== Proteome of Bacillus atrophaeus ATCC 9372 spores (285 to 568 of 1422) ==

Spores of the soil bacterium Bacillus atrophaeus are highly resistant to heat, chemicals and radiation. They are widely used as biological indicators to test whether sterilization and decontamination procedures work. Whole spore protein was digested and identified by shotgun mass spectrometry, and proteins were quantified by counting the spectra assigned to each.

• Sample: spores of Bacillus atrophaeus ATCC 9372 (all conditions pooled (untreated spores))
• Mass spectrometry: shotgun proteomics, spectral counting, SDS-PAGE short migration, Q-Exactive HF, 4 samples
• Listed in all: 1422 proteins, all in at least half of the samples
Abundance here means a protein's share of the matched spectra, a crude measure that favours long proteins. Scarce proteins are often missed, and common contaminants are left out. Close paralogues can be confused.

symbol	accession	name	share (ppm)	found in
BATR1942_02720	A0ABM5LUB2	Endoglucanase	990	4/4
BATR1942_00930	A0ABM9SYB9	Beta-ketoacyl synthase	990	4/4
BATR1942_12025	A0ABM5LZL8	Electron transfer flavoprotein subunit beta	990	4/4
atpG	A0ABN3ZGM3	ATP synthase gamma chain	990	4/4
BATR1942_12485	A0ABN3ZEK2	YtfJ	980	4/4
uvrB	A0ABM5M1J6	UvrABC system protein B	980	4/4
BATR1942_18400	A0ABM5M311	Inner spore coat protein	970	4/4
BATR1942_14285	A0ABN3ZES5	Lipoprotein	970	4/4
BATR1942_04270	A0ABM5LV27	Organic hydroperoxide resistance reductase B	960	4/4
BATR1942_00400	A0ABN3Z5Q1	DUF3231 family protein	960	4/4
BATR1942_00890	A0ABM5LTE9	Transporter involved in surfactin self-resistance	960	4/4
pyrH	A0ABM5LWD0	Uridylate kinase	960	4/4
cmk	A0ABM5LY80	Cytidylate kinase	960	4/4
BATR1942_18215	A0ABM5M2T5	Arginase	960	4/4
BATR1942_11760	A0ABN3ZBF1	Septum site-determining protein MinD	950	4/4
BATR1942_09045	A0ABM5LXR9	Aminotransferase	950	4/4
parE	A0ABM5LWY9	DNA topoisomerase 4 subunit B	950	4/4
BATR1942_20825	A0ABM5M4J8	General stress protein	940	4/4
namA	A0ABM5LYM7	NADPH dehydrogenase	940	4/4
BATR1942_09520	A0ABN3ZES1	Riboflavin biosynthesis protein RibD	940	4/4
dapH	A0ABM5LW00	2,3,4,5-tetrahydropyridine-2,6-dicarboxylate N-acetyltransferase	940	4/4
BATR1942_05750	A0ABN3Z7Z1	3-oxoacyl-[acyl-carrier-protein] reductase	930	4/4
BATR1942_17655	A0ABN3ZHN1	Aryl-phospho-beta-d-glucosidase	930	4/4
rplW	A0ABM5M3R8	Large ribosomal subunit protein uL23	930	4/4
gpsA	A0ABM5LY45	Glycerol-3-phosphate dehydrogenase	920	4/4
BATR1942_12435	A0ABM5LZS8	UPF0173 metal-dependent hydrolase BATR1942_12435	920	4/4
rplN	A0ABM5M3N6	Large ribosomal subunit protein uL14	910	4/4
BATR1942_20815	A0ABN3ZJG4	Short chain dehydrogenase	910	4/4
ndk	A0ABM5LXW5	Nucleoside diphosphate kinase	900	4/4
fmt	A0ABM5LW81	Methionyl-tRNA formyltransferase	900	4/4
BATR1942_10315	A0ABM5LYM9	Transporter	900	4/4
BATR1942_02220	A0ABN3Z6H7	Amidohydrolase	900	4/4
BATR1942_11835	A0ABN3ZBG2	Delta-aminolevulinic acid dehydratase	880	4/4
BATR1942_09930	A0ABN3ZBF2	Response regulator aspartate phosphatase	880	4/4
BATR1942_17800	A0ABM5M2W8	Spore coat protein (Inner coat)	880	4/4
BATR1942_01415	A0ABM5LTS1	Metal-dependent hydrolase	880	4/4
BATR1942_09460	A0ABN3ZA07	Pseudouridine synthase	870	4/4
BATR1942_19655	A0ABN3ZH56	Fatty acid beta-hydroxylating cytochrome P450	860	4/4
BATR1942_13565	A0ABN3ZDB3	cysteine-S-conjugate beta-lyase	860	4/4
BATR1942_00925	A0ABM5LTI8	3-oxoacyl-(Acyl-carrier-protein) synthase 2	860	4/4
rpsQ	A0ABM5M414	Small ribosomal subunit protein uS17	850	4/4
BATR1942_05110	A0ABM5LVY5	inositol-phosphate phosphatase	850	4/4
folD	A0ABN3ZBN6	Bifunctional protein FolD	850	4/4
asd	A0ABM5LWQ0	Aspartate-semialdehyde dehydrogenase	850	4/4
BATR1942_02740	A0ABM5LUL8	Epimerase	850	4/4
BATR1942_11530	A0ABM5LZJ3	GTP pyrophosphokinase	840	4/4
tgl	A0ABN3ZEE8	Protein-glutamine gamma-glutamyltransferase	840	4/4
BATR1942_13345	A0ABM5M0A5	Betaine-aldehyde dehydrogenase	830	4/4
deoD	A0ABM5LY25	Purine nucleoside phosphorylase DeoD-type	830	4/4
BATR1942_03385	A0ABN3Z6Q2	Thiol oxidation management factor putative acetyltransferase	830	4/4
murE	A0ABN3Z842	UDP-N-acetylmuramoyl-L-alanyl-D-glutamate--2,6-diaminopimelate ligase	830	4/4
BATR1942_05505	A0ABN3Z7L6	Cell-division initiation protein	830	4/4
BATR1942_07150	A0ABM5LWV3	Ribonuclease	830	4/4
BATR1942_08490	A0ABM5LXJ9	Carboxy-terminal processing protease	830	4/4
BATR1942_06320	A0ABM5LWF3	Spore coat protein E	820	4/4
BATR1942_19600	A0ABM5M415	Nitroreductase domain-containing protein	820	4/4
BATR1942_10385	A0ABM5LYR4	3-hydroxybutyryl-CoA dehydrogenase	810	4/4
hpf	A0ABM5M1D2	Ribosome hibernation promoting factor	810	4/4
BATR1942_06200	A0ABM5LWH2	TepA	810	4/4
BATR1942_10980	A0ABN3ZC73	PhoH-like protein	800	4/4
BATR1942_01625	A0ABM5LU84	RNA methyltransferase	800	4/4
BATR1942_13790	A0ABM5M0W9	DUF2278 family protein	800	4/4
mcsB	A0ABM5M3K4	Protein-arginine kinase	800	4/4
BATR1942_17900	A0ABM5M2W5	IolS	800	4/4
BATR1942_20900	A0ABN3ZHM6	Pyruvate oxidase	790	4/4
glpX	A0ABM5M2E3	Fructose-1,6-bisphosphatase	790	4/4
BATR1942_05375	A0ABM5LW03	serine-type D-Ala-D-Ala carboxypeptidase	790	4/4
BATR1942_20735	A0ABM5M4H1	Phosphoglycolate phosphatase	790	4/4
topA	A0ABM5LW71	DNA topoisomerase 1	790	4/4
hemE	A0ABM5LUQ1	Uroporphyrinogen decarboxylase	790	4/4
BATR1942_02100	A0ABN3Z641	YhbJ	780	4/4
ribH	A0ABM5LYD6	6,7-dimethyl-8-ribityllumazine synthase	780	4/4
prfA	A0ABM5M258	Peptide chain release factor 1	770	4/4
BATR1942_10300	A0ABM5LZ24	High affinity arginine ABC transporter binding lipoprotein	770	4/4
BATR1942_02560	A0ABM5LUZ2	Enoyl-CoA hydratase	770	4/4
parC	A0ABN3ZB44	DNA topoisomerase 4 subunit A	770	4/4
BATR1942_01695	A0ABN3Z6S0	6-phospho-alpha-glucosidase	750	4/4
atpF	A0ABN3ZDJ2	ATP synthase subunit b	750	3/4
rplP	A0ABN3ZGY1	Large ribosomal subunit protein uL16	740	4/4
BATR1942_17005	A0ABM5M2A7	Quinol oxidase subunit 2	740	4/4
BATR1942_12030	A0ABM5LZS2	Enoyl-CoA hydratase	740	4/4
BATR1942_01500	A0ABM5LTU7	YfkM	740	4/4
aroC	A0ABM5LY20	Chorismate synthase	740	4/4
BATR1942_11155	A0ABM5LZ54	GTP-binding protein YqeH	740	4/4
rpsI	A0ABM5M3Q0	Small ribosomal subunit protein uS9	740	4/4
BATR1942_13940	A0ABM5M0R1	Acylaminoacyl-peptidase	740	4/4
ppnK	A0ABM5M019	NAD kinase	740	4/4
BATR1942_01860	A0ABN3Z783	Hydrolase	740	4/4
BATR1942_00935	A0ABM5LTX5	3-oxoacyl-(Acyl-carrier-protein) reductase	740	4/4
BATR1942_16965	A0ABM5M2L0	NfrA	720	4/4
lepA	A0ABM5LZF6	Elongation factor 4	720	4/4
BATR1942_00425	A0ABM5LT43	Ribosomal-protein-serine N-acetyltransferase	720	4/4
BATR1942_18620	A0ABM5M3C4	Beta sliding clamp	720	4/4
BATR1942_17840	A0ABM5M2Q3	ABC transporter ferrioxamine binding lipoprotein	720	4/4
kduI	A0ABM5LXV4	4-deoxy-L-threo-5-hexosulose-uronate ketol-isomerase	720	4/4
BATR1942_02460	A0ABN3Z7J8	D-alanine aminotransferase	720	4/4
BATR1942_13985	A0ABM5M0W3	Lipoprotein	720	4/4
rpsM	A0ABM5M3P9	Small ribosomal subunit protein uS13	720	4/4
BATR1942_15900	A0ABN3ZDM7	Nitroreductase	720	4/4
ispG	A0ABM5LZ20	4-hydroxy-3-methylbut-2-en-1-yl diphosphate synthase (flavodoxin)	710	4/4
BATR1942_15750	A0ABN3ZDI9	Teichoic acid biosynthesis protein F	710	4/4
BATR1942_01160	A0ABN3Z619	Monooxygenase	710	4/4
BATR1942_01310	A0ABM5LTU3	ATP-dependent RNA helicase	710	4/4
BATR1942_13485	A0ABN3ZC52	YugS	710	4/4
hflX	A0ABN3Z9Y5	GTPase HflX	710	4/4
rplQ	A0ABN3ZHH9	Large ribosomal subunit protein bL17	700	4/4
dapA	A0ABN3ZCG7	4-hydroxy-tetrahydrodipicolinate synthase	690	4/4
BATR1942_09265	A0ABM5LYH2	Non-specific DNA-binding protein HBsu signal recognition particle-like (SRP) component	690	4/4
BATR1942_18950	A0ABN3ZKK4	Hypoxanthine phosphoribosyltransferase	690	4/4
BATR1942_05665	A0ABM5LW38	16S rRNA (cytosine(967)-C(5))-methyltransferase	690	4/4
BATR1942_10100	A0ABM5LYE0	NADPH-dependent aldo-keto reductase	680	4/4
rplY	A0ABM5M3G2	Large ribosomal subunit protein bL25	680	4/4
BATR1942_19535	A0ABN3ZH51	YbbR-like domain-containing protein	680	4/4
deoC	A0ABM5M2S3	Deoxyribose-phosphate aldolase	680	4/4
rplU	A0ABN3ZBU0	Large ribosomal subunit protein bL21	660	4/4
ribBA	A0ABM5LY42	Riboflavin biosynthesis protein RibBA	660	4/4
BATR1942_20145	A0ABM5M467	Glycine betaine ABC transporter glycine betaine-binding lipoprotein	660	4/4
tgt	A0ABM5LZK4	Queuine tRNA-ribosyltransferase	660	4/4
BATR1942_02990	A0ABM5LUX2	Catabolic enzyme	660	4/4
glmU	A0ABM5M3B8	Bifunctional protein GlmU	660	4/4
tpx	A0ABM5M002	Thiol peroxidase	660	4/4
BATR1942_02645	A0ABM5LU96	Hit-family hydrolase	660	4/4
BATR1942_12120	A0ABN3ZCB6	non-reducing end alpha-L-arabinofuranosidase	650	4/4
BATR1942_10925	A0ABM5LYZ4	Putative pyruvate, phosphate dikinase regulatory protein	650	4/4
BATR1942_04315	A0ABM5LVQ0	Intracellular serine protease	650	4/4
htpX	A0ABM5LVH3	Protease HtpX homolog	650	4/4
sdhA	A0ABM5M012	succinate dehydrogenase	640	4/4
tdh	A0ABM5LWF4	L-threonine 3-dehydrogenase	640	4/4
BATR1942_06255	A0ABM5LWZ9	HTH cro/C1-type domain-containing protein	640	4/4
BATR1942_20830	A0ABM5M4N1	Phytanoyl-CoA dioxygenase	640	4/4
dxr	A0ABM5LWK5	1-deoxy-D-xylulose 5-phosphate reductoisomerase	640	4/4
hemC	A0ABM5LZL0	Porphobilinogen deaminase	630	4/4
topB	A0ABM5M4I6	DNA topoisomerase 3	630	4/4
rplX	A0ABM5M3N0	Large ribosomal subunit protein uL24	630	4/4
BATR1942_01265	A0ABM5LTM7	Aldehyde dehydrogenase	630	4/4
plsX	A0ABM5LW59	Phosphate acyltransferase	620	4/4
BATR1942_09970	A0ABM5LYJ0	Stage V sporulation protein AF	620	4/4
BATR1942_20790	A0ABN3ZKG2	serine-type D-Ala-D-Ala carboxypeptidase	620	4/4
murG	A0ABM5LW61	UDP-N-acetylglucosamine--N-acetylmuramyl-(pentapeptide) pyrophosphoryl-undecaprenol N-acetylglucosamine transferase	620	4/4
BATR1942_10895	A0ABM5LZ70	GTP cyclohydrolase 1 type 2 homolog	610	4/4
upp	A0ABM5M1W8	Uracil phosphoribosyltransferase	610	4/4
BATR1942_01935	A0ABM5LUJ2	thioredoxin-dependent peroxiredoxin	610	4/4
BATR1942_01490	A0ABM5LTT6	NAD(P)H-flavin oxidoreductase	610	4/4
BATR1942_17250	A0ABN3ZEJ8	PTS system lichenan-specific transporter subunit IIB	610	4/4
rpsS	A0ABM5M3T6	Small ribosomal subunit protein uS19	610	4/4
bshC	A0ABN3Z9N7	Putative cysteine ligase BshC	600	4/4
BATR1942_15240	A0ABN3ZEP6	2-hydroxyacid dehydrogenase	600	4/4
BATR1942_20640	A0ABM5M4F0	NADPH-FMN oxidoreductase (Nitroreductase)	600	4/4
BATR1942_12010	A0ABM5LZH4	Thioredoxin	600	4/4
BATR1942_00260	A0ABN3Z639	Lipoprotein	600	4/4
BATR1942_07235	A0ABN3ZCH7	Epimerase	600	4/4
hutH	A0ABM5M2N5	Histidine ammonia-lyase	600	4/4
BATR1942_10380	A0ABN3ZBW4	Short chain acyl-CoA dehydrogenase	600	4/4
BATR1942_04965	A0ABM5LVH5	PTS fructose transporter subunit IIA	590	4/4
BATR1942_18025	A0ABN3ZG45	6-phosphogluconate dehydrogenase, decarboxylating	590	4/4
BATR1942_01950	A0ABM5LU24	Nucleotidyltransferase-like domain-containing protein	580	4/4
prfB	A0ABM5M1M1	Peptide chain release factor 2	580	4/4
BATR1942_02570	A0ABM5LU78	Na+-efflux ABC transporter (ATP-binding protein)	580	4/4
argH	A0ABM5M037	Argininosuccinate lyase	580	4/4
BATR1942_10545	A0ABM5LYU6	Aminopeptidase	580	4/4
BATR1942_12040	A0ABM5M014	Long-chain-fatty-acid--CoA ligase	580	4/4
era	A0ABM5LYY4	GTPase Era	570	4/4
BATR1942_04115	A0ABN3Z886	Hydroquinone-specific extradiol dioxygenase	570	4/4
recA	A0ABM5LWG4	Protein RecA	570	4/4
BATR1942_00615	A0ABM5LTB2	Dehydrogenase	570	4/4
glmS	A0ABM5M438	Glutamine--fructose-6-phosphate aminotransferase [isomerizing]	570	4/4
engB	A0ABM5LZG4	Probable GTP-binding protein EngB	570	4/4
pheS	A0ABN3ZGE0	Phenylalanine--tRNA ligase alpha subunit	570	4/4
BATR1942_15220	A0ABM5M1N2	Cytokinin riboside 5'-monophosphate phosphoribohydrolase	570	4/4
trpS	A0ABN3Z9P5	Tryptophan--tRNA ligase	570	4/4
rpsL	A0ABM5M3Y7	Small ribosomal subunit protein uS12	560	4/4
BATR1942_04970	A0ABM5LVM0	Signal peptidase I	550	4/4
BATR1942_18525	A0ABM5M319	Single-stranded DNA-binding protein	550	4/4
BATR1942_11680	A0ABM5LZT9	Spore cortex protein	550	4/4
BATR1942_10810	A0ABM5LZ73	Phosphate-binding protein	550	4/4
murF	A0ABM5M5L4	UDP-N-acetylmuramoyl-tripeptide--D-alanyl-D-alanine ligase	550	4/4
nusG	A0ABM5M3M5	Transcription termination/antitermination protein NusG	550	4/4
BATR1942_12820	A0ABM5M085	NAD(FAD) dehydrogenase	550	4/4
BATR1942_14335	A0ABM5M0X5	acetyl-CoA C-acyltransferase	550	4/4
BATR1942_02680	A0ABN3Z7L4	Penicillin-binding protein 1	550	4/4
BATR1942_14775	A0ABN3ZEH5	Carboxylesterase	550	4/4
BATR1942_16815	A0ABM5M2I9	Member of the processed secretome	550	4/4
groES	A0ABM5LTG4	Co-chaperonin GroES	540	4/4
BATR1942_05100	A0ABN3Z907	UPF0637 protein BATR1942_05100	540	4/4
BATR1942_20805	A0ABM5M4F2	Acyl-CoA ligase	540	4/4
purH	A0ABM5LTC5	Bifunctional purine biosynthesis protein PurH	540	4/4
glyQ	A0ABM5LYU9	Glycine--tRNA ligase alpha subunit	540	4/4
BATR1942_12055	A0ABN3ZF81	DNA-directed DNA polymerase	530	4/4
rph	A0ABM5LZJ4	Ribonuclease PH	530	4/4
efp	A0ABM5LYV7	Elongation factor P	520	4/4
queA	A0ABM5LZB6	S-adenosylmethionine:tRNA ribosyltransferase-isomerase	520	4/4
mltG	A0ABM5LZ57	Endolytic murein transglycosylase	520	4/4
BATR1942_12335	A0ABM5LZR2	histidine kinase	520	4/4
rpsJ	A0ABM5M3P4	Small ribosomal subunit protein uS10	520	4/4
BATR1942_11340	A0ABN3ZB38	Cystathionine beta-lyase	520	4/4
BATR1942_10075	A0ABM5LYI0	asparaginase	520	4/4
BATR1942_02055	A0ABM5LU77	YhbB	510	4/4
BATR1942_08330	A0ABM5LXG9	Squalene-hopene cyclase	510	4/4
BATR1942_08880	A0ABM5LY68	Terpene family molecule synthase	510	4/4
BATR1942_01645	A0ABM5LTX2	Acetoin dehydrogenase E1 component TPP-dependent subunit beta	510	4/4
dnaJ	A0ABM5LZD0	Chaperone protein DnaJ	510	4/4
BATR1942_14725	A0ABM5M1E2	Oxidoreductase	510	4/4
BATR1942_05175	A0ABN3Z962	Lipoprotein	510	4/4
BATR1942_04790	A0ABM5LVQ9	Murein transglycosylase	500	4/4
BATR1942_20385	A0ABM5M498	Aryl-phospho-beta-d-glucosidase	500	4/4
BATR1942_06185	A0ABN3Z9D3	Aspartokinase	500	4/4
BATR1942_00845	A0ABM5LTH2	Lipoprotein	500	4/4
rpmD	A0ABM5M3N3	Large ribosomal subunit protein uL30	490	4/4
cinA	A0ABM5LWH1	Putative competence-damage inducible protein	490	4/4
BATR1942_14595	A0ABM5M103	Ferrichrome ABC transporter ferrichrome-binding lipoprotein	490	4/4
map	A0ABN3Z8L6	Methionine aminopeptidase	490	4/4
BATR1942_12735	A0ABM5M0B0	Glutamyl aminopeptidase	490	4/4
BATR1942_03660	A0ABN3ZBW3	Phage protein	490	4/4
BATR1942_11480	A0ABN3ZG14	cysteine desulfurase	490	4/4
fbp	A0ABN3ZEW6	Fructose-1,6-bisphosphatase class 3	490	4/4
BATR1942_02515	A0ABM5LUG1	DUF445 family protein	490	4/4
BATR1942_13230	A0ABN3ZFH5	Zinc finger DksA/TraR C4-type domain-containing protein	490	4/4
dnaA	A0ABM5M3N5	Chromosomal replication initiator protein DnaA	490	4/4
BATR1942_03850	A0ABN3Z924	DinB family protein	490	4/4
BATR1942_21060	A0ABN3ZN09	Alanine racemase	490	4/4
BATR1942_01895	A0ABN3Z9M9	Enoyl-(Acyl carrier protein) reductase	490	4/4
BATR1942_01455	A0ABM5LU30	PTS system N-acetylglucosamine-specific transporter subunit IICB	490	4/4
aroA	A0ABM5LY41	3-phosphoshikimate 1-carboxyvinyltransferase	490	4/4
BATR1942_15640	A0ABM5M1N6	Two-component response regulator	490	4/4
BATR1942_16680	A0ABN3ZF98	Factor interacting with DNA helicase PcrA	480	4/4
BATR1942_18660	A0ABM5M3G3	serine-type D-Ala-D-Ala carboxypeptidase	480	4/4
BATR1942_06080	A0ABN3Z993	Zinc metalloprotease	470	4/4
folE	A0ABM5LY39	GTP cyclohydrolase 1	470	4/4
BATR1942_13110	A0ABN3ZCV6	DNA-protecting protein, ferritin	470	4/4
argG	A0ABM5LZZ9	Argininosuccinate synthase	470	4/4
luxS	A0ABM5M0I2	S-ribosylhomocysteine lyase	470	4/4
BATR1942_13410	A0ABM5M0R4	DJ-1/PfpI domain-containing protein	470	4/4
BATR1942_02770	A0ABM5LUQ6	Oxidoreductase	470	4/4
BATR1942_13405	A0ABM5M0D0	Enzyme involved in biofilm formation	470	4/4
BATR1942_08815	A0ABM5LXX8	RNA-helicase co-factor	470	4/4
BATR1942_12785	A0ABN3ZGZ5	RNA 2',3'-cyclic phosphodiesterase	470	4/4
BATR1942_20150	A0ABM5M4H0	Amidohydrolase amhX	470	4/4
mraW	A0ABM5LVV4	Ribosomal RNA small subunit methyltransferase H	460	4/4
dapB	A0ABM5LYF8	4-hydroxy-tetrahydrodipicolinate reductase	460	4/4
BATR1942_17650	A0ABM5M2S6	Universal stress protein	460	4/4
BATR1942_09415	A0ABM5LY76	D-3-phosphoglycerate dehydrogenase	460	4/4
BATR1942_06930	A0ABM5LX77	Band 7 domain-containing protein	460	4/4
BATR1942_11430	A0ABM5LZR0	Glutamine ABC transporter (ATP-binding protein)	460	4/4
mnmA	A0ABM5LZ82	tRNA-specific 2-thiouridylase MnmA	460	4/4
BATR1942_13950	A0ABN3ZDR2	Threonine synthase	460	4/4
BATR1942_12730	A0ABM5M033	Enzyme with sugar binding fold protein	460	4/4
msrA	A0ABM5LXQ4	Peptide methionine sulfoxide reductase MsrA	440	4/4
rplR	A0ABM7DLF8	Large ribosomal subunit protein uL18	440	4/4
BATR1942_04880	A0ABN3Z8N4	Thiol-disulfide isomerase	440	4/4
BATR1942_20975	A0ABN3ZHP2	ABC transporter ATP-binding protein	440	4/4
BATR1942_11495	A0ABN3ZBT4	THIF-type NAD/FAD binding fold domain-containing protein	440	4/4
BATR1942_12715	A0ABM5LZX0	tRNA-binding domain-containing protein	440	4/4
BATR1942_09150	A0ABM5LY30	Menaquinol:cytochrome c oxidoreductase (Iron-sulfur subunit)	440	4/4
disA	A0ABN3ZKN8	DNA integrity scanning protein DisA	440	4/4
BATR1942_05525	A0ABM5LW04	Pseudouridine synthase	440	4/4
BATR1942_04200	A0ABN3Z8I7	YkhA	440	4/4
BATR1942_02110	A0ABN3Z628	Oxidoreductase associated to oxygen stress	440	4/4
BATR1942_15410	A0ABM5M1L3	N-acetylglucosamine-6-phosphate deacetylase	440	4/4
BATR1942_12695	A0ABM5M045	YtxH domain-containing protein	430	4/4
BATR1942_03170	A0ABM5LUK0	DegV family protein	430	4/4
BATR1942_07185	A0ABM5LX68	Acyl-CoA dehydrogenase, short-chain specific	430	4/4
rqcH	A0ABN3Z9R2	Rqc2 homolog RqcH	430	4/4
BATR1942_18015	A0ABN3ZFA5	Gluconate kinase	430	4/4
BATR1942_09975	A0ABM5LYZ0	Stage V sporulation germinant protein	430	4/4
BATR1942_03595	A0ABM5LUZ7	Putative phosphoesterase BATR1942_03595	430	4/4
BATR1942_06420	A0ABN3ZBQ5	Cytochrome P450 of bacillaene metabolism	420	4/4
BATR1942_04765	A0ABM5LVV6	Aminotransferase	420	4/4
BATR1942_12520	A0ABM5M0D1	Small acid-soluble spore protein (Alpha-type SASP)	420	4/4
BATR1942_18740	A0ABM5M3D6	Tellurite resistance protein	420	4/4
BATR1942_09585	A0ABM5LY82	Peptidyl-prolyl cis-trans isomerase	420	4/4
BATR1942_08940	A0ABM5LXW3	Methylase with RNA interaction domain	420	4/4
mutS2	A0ABM5LZK9	Endonuclease MutS2	420	4/4
lysA	A0ABM5LYD0	Diaminopimelate decarboxylase	420	4/4
BATR1942_00810	A0ABM5LTD1	adenine deaminase	420	4/4
BATR1942_03150	A0ABM5LUR0	RNA-binding protein	410	4/4
BATR1942_13625	A0ABN3ZH58	Carbohydrate ABC transporter (ATP-binding protein)	410	4/4
BATR1942_13725	A0ABM5M0H2	Nicotinate phosphoribosyltransferase	410	4/4
rpsP	A0ABM5LWE6	Small ribosomal subunit protein bS16	410	4/4
BATR1942_16555	A0ABM5M1Y3	Cardiolipin synthase	410	4/4
rplT	A0ABM5LZP4	Large ribosomal subunit protein bL20	410	4/4
BATR1942_03125	A0ABM5LUR3	Efflux transporter	410	4/4
BATR1942_16900	A0ABM5M2L7	pyridoxal kinase	410	4/4
hprK	A0ABM5M1I9	HPr kinase/phosphorylase	410	4/4
BATR1942_03360	A0ABN3ZBQ8	Oligopeptide ABC transporter permease	410	4/4